Ap3b2 AP-3 complex subunit beta, Rattus norvegicus

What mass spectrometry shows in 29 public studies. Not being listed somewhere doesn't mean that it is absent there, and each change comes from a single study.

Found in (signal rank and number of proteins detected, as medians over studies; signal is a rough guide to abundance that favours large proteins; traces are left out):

• neurointermediate lobe of pituitary  #180 of 7800 (1 study)
• saliva  #51 of 360 (1 study)
• frontal cortex  #220 of 6700 (1 study)
• medial prefrontal cortex  #360 of 4500 (1 study)
• medial amygdala  #400 of 4500 (1 study)
• hippocampus  #420 of 4600 (8 studies, middle half 250 to 670)
• nucleus accumbens  #490 of 4600 (1 study)
• neocortex  #440 of 3300 (1 study)
• INS-1E cells  #840 of 6300 (2 studies, 560 to 1100)
• cortical neurons  #710 of 3300 (2 studies, 540 to 870)
• cerebellum molecular layer  #900 of 5100 (1 study)
• cerebellar white matter  #1100 of 4900 (1 study)
• oligodendrocyte precursor cells  #1100 of 3400 (1 study)
• visual cortex  #1000 of 1900 (1 study)
• cultured neuronal cells  #2000 of 6300 (1 study)
• spinal dorsal horn  #1100 of 1700 (1 study)
• INS-1 cells  #1900 of 5000 (1 study)
• PC12 cells  #2000 of 3700 (2 studies, 1700 to 2200)
• heart primordium  #3300 of 7200 (1 study)

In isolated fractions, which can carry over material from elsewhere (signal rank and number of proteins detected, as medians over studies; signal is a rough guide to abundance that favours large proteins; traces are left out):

• hippocampus, synaptoneurosomes  #140 of 3800 (1 study)
• frontal cortex, synaptosomes  #270 of 6700 (1 study)
• INS-1E cells, cytoplasm  #600 of 6800 (1 study)
• brain, synaptic vesicles  #560 of 3200 (1 study)
• striatum, membranes  #570 of 2400 (1 study)
• INS-1E cells, membranes  #2300 of 9300 (1 study)

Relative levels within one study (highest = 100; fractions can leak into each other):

• fractions of INS-1E cells: cytoplasm 100, whole 39, membranes 15, nucleus 8

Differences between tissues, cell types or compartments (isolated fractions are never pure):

• Rattus norvegicus brain; synaptic vesicle fraction vs synaptosome fraction: 5.8x lower (n=3)
• Rattus norvegicus INS-1E cells; cytoplasm vs total lysate: 2x higher (n=3)
• Rattus norvegicus INS-1E cells; membrane fraction vs total lysate: 3.2x lower (n=3)
• Rattus norvegicus INS-1E cells; nucleus vs total lysate: 5.2x lower (n=3)